PP_1834 – Ankyrin domain protein, Pseudomonas putida

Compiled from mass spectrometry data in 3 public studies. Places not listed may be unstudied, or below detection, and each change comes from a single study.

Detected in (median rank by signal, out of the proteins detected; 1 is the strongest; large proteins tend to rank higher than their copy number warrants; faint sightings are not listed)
  cultured cells: rank 1300 of 1800 (1 study)

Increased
  0.2 mM NaF vs no NaF in crcB deletion — Pseudomonas putida KT2440 cells in early exponential growth — 4.5-fold (n=3)

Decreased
  24 h vs 8 h in deepwell plates — Pseudomonas putida KT2440 engineered strain 2595 — quantified only in deepwell 8 h (n=3)
  48 h vs 8 h in tubes — Pseudomonas putida KT2440 engineered strain 2595 — quantified only in tube 8 h (n=3)